# Sus scrofa Exocyst complex component (EXOC6B)

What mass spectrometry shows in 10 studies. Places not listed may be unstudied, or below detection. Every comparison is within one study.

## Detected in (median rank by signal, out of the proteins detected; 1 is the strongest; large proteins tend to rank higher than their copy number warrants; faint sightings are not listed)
• pancreas: #1400 of 6900 (1 study)
• artery: #1300 of 2100 (1 study)
• lung: #2600 of 6100 (1 study)
• caudate nucleus: #2400 of 5100 (1 study)
• stomach fundus: #1600 of 2400 (1 study)
• anterior pituitary cells: #2800 of 6400 (1 study)
• kidney: #2200 of 3300 (1 study)
• cerebral cortex: #2700 of 4600 (1 study)
• pancreatic ductal organoids: #4300 of 8300 (1 study)
• endometrium: #3600 of 5100 (1 study)
• pituitary gland: #4300 of 6400 (1 study)